## I79_015922 (Small nuclear ribonucleoprotein Sm D3), Cricetulus griseus [G3HY23]

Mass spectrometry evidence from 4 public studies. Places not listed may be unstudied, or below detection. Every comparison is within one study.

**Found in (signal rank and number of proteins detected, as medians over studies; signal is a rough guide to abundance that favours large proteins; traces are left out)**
- CHO-K1GS cells; no. 880 of 4700 (1 study)
- CHO-K1 cells; no. 1200 of 5000 (2 studies, 300 to 2100)

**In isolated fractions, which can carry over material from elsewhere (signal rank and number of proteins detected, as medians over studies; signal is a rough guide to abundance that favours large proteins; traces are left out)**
- CHO cells, subcellular fractions pooled; no. 400 of 4600 (1 study)
- CHO cells, culture medium; no. 340 of 1400 (1 study)